# XRN2 (5'-3' exoribonuclease) in Bos taurus

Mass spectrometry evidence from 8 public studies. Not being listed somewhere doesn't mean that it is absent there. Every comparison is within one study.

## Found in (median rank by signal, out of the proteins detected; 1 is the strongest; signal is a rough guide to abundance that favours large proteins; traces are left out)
  MDBK cells (Bos taurus with Caprine alphaherpesvirus 1) — no. 1100 of 3100 (1 study)
  MDBK cells — no. 1300 of 3100 (1 study)
  peripheral blood lymphocytes — no. 1000 of 1900 (1 study)
  blastocyst — no. 1400 of 2300 (1 study)
  myoblasts — no. 2200 of 4800 (1 study)
  granulosa cells — no. 2200 of 4100 (1 study)
  submandibular gland — no. 2100 of 3100 (1 study)
  kidney — no. 2900 of 5200 (1 study)
  anterior pituitary — no. 2600 of 3800 (1 study)

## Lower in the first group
  conventional differentiation medium vs undifferentiated myoblasts in myoblast medium [primary bovine myoblast lines derived from skeletal muscle and expanded in culture]: 1.5-fold (n=2)